## RBCX2 (Chaperonin-like RbcX protein 2, chloroplastic) in Arabidopsis thaliana

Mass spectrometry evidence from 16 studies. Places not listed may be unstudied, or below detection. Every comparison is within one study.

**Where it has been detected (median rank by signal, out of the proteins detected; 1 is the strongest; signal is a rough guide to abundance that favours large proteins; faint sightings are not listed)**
  whole plant; #1400 of 4900 (3 studies, 1200 to 3100)
  shoot; #2100 of 5200 (2 studies, 1700 to 2500)
  seedling; #2400 of 5400 (7 studies, 1600 to 4300)
  leaf; #1800 of 2800 (3 studies, 1000 to 1900)
  rosette; #2500 of 4600 (2 studies, 2300 to 2800)

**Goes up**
  Arabidopsis thaliana Col-0 plants | carbon starvation vs control with carbon | 1.7× (n=4)

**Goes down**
  Arabidopsis thaliana Col-0 plants | nitrogen starvation vs control with nitrogen | 3× (n=4)
  Arabidopsis thaliana plants | nitrogen starvation vs control with nitrogen, in atg5 knockout | 3× (n=4)
  Arabidopsis thaliana plants | nitrogen starvation vs control with nitrogen, in atg7 knockout | 2.8× (n=4)
  Arabidopsis thaliana plants | nitrogen starvation vs control with nitrogen, in atg8 nine-gene mutant | 1.8× (n=4)